**TG 20:1_32:1**

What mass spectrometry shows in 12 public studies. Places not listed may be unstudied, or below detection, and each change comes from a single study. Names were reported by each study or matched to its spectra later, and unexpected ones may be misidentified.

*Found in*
blood plasma (Homo sapiens)  4 studies
blood serum (Homo sapiens)  1 study
umbilical cord blood plasma (Homo sapiens)  1 study
MCF-7 cells (Homo sapiens)  1 study
T-47D cells (Homo sapiens)  1 study
A549 cells (Homo sapiens)  1 study
bone marrow-derived macrophages (Mus musculus)  1 study
blood plasma (Mus musculus)  1 study
liver (Mus musculus)  1 study
white adipose tissue (Myotis lucifugus)  1 study

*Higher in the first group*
acetylated LDL preload vs untreated — bone marrow-derived macrophages from male C57BL/6J mice — 4.5x (n=4)
TLR2 ligand (48 h) vs untreated — bone marrow-derived macrophages from male C57BL/6J mice — 5.1x (n=4)
TLR3 ligand (48 h) vs untreated — bone marrow-derived macrophages from male C57BL/6J mice — 28x (n=4)
TLR4 ligand (48 h) vs untreated — bone marrow-derived macrophages from male C57BL/6J mice — 57x (n=4); this study has 7 more such comparisons
TLR2 ligand (24 h) vs untreated — bone marrow-derived macrophages differentiated in culture from C57BL/6J mice — 1.7x (n=4)
TLR3 ligand (24 h) vs untreated — bone marrow-derived macrophages differentiated in culture from C57BL/6J mice — 1.7x (n=4)
TLR9 ligand (24 h) vs untreated — bone marrow-derived macrophages differentiated in culture from C57BL/6J mice — 1.7x (n=4)
TLR2 ligand (48 h) vs untreated — bone marrow-derived macrophages differentiated in culture from C57BL/6J mice — 5.3x (n=4); this study has 4 more such comparisons
TLR2 ligand (48 h) vs untreated, wild type — bone marrow-derived macrophages from C57BL/6J mice — 5.6x (n=4)
TLR3 ligand (48 h) vs untreated, wild type — bone marrow-derived macrophages from C57BL/6J mice — 7.8x (n=3)
TLR4 ligand (48 h) vs untreated, wild type — bone marrow-derived macrophages from C57BL/6J mice — 12x (n=4)
TLR2 ligand (48 h) vs untreated, TRIF knockout — bone marrow-derived macrophages from C57BL/6J mice — quantified only in TRIFKO TLR2 (n=4)
TLR3 ligand (48 h) vs untreated, TRIF knockout — bone marrow-derived macrophages from C57BL/6J mice — quantified only in TRIFKO TLR3 (n=4)
TLR2 ligand (48 h) vs untreated — bone marrow-derived macrophages from C57BL/6J mice — 5.7x (n=4)
TLR3 ligand (48 h) vs untreated — bone marrow-derived macrophages from C57BL/6J mice — 30x (n=4)
TLR4 ligand (48 h) vs untreated — bone marrow-derived macrophages from C57BL/6J mice — 20x (n=4)
TLR7 ligand (48 h) vs untreated — bone marrow-derived macrophages from C57BL/6J mice — 21x (n=4); this study has 2 more such comparisons
interferon-gamma vs untreated — bone marrow-derived macrophages from C57BL/6J mice, wild-type — 2.8x (n=4)
TLR3 ligand vs untreated — bone marrow-derived macrophages from C57BL/6J mice, wild-type — 7.8x (n=4)
TLR4 ligand vs untreated — bone marrow-derived macrophages from C57BL/6J mice, wild-type — 6.3x (n=4)
TLR4 ligand plus interferon-gamma vs untreated — bone marrow-derived macrophages from C57BL/6J mice, wild-type — 9.3x (n=4); this study has 3 more such comparisons
chronic 10% CCl4 vs olive oil control — liver of adult male mice — 1.6x (n=6)
palbociclib (200 nM, 7 days) vs DMSO — human MCF-7 breast cancer cells — 1.5x (n=4)
giredestrant plus palbociclib (7 days) vs DMSO — human MCF-7 breast cancer cells — 1.6x (n=4)

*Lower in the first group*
giredestrant (14 days) vs DMSO — human MCF-7 breast cancer cells — 1.9x (n=4)
giredestrant (1 nM, 7 days) vs DMSO — human T-47D breast cancer cells — 2.2x (n=4)
palbociclib (200 nM, 7 days) vs DMSO — human T-47D breast cancer cells — 1.6x (n=4)
giredestrant plus palbociclib (7 days) vs DMSO — human T-47D breast cancer cells — 5.3x (n=4)